CTHT_0016370 (Aspartic-type endopeptidase-like protein), Chaetomium thermophilum [G0S288]

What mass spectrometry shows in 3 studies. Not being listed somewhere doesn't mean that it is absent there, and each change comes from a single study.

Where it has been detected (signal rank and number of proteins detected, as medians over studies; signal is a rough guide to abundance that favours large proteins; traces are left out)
  mycelium — no. 75 of 3700 (1 study)
  cultured cells — no. 450 of 5000 (1 study)

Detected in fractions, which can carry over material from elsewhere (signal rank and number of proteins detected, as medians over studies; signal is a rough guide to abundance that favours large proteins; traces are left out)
  cultured cells, high-molecular-weight SEC fractions — no. 560 of 3000 (1 study)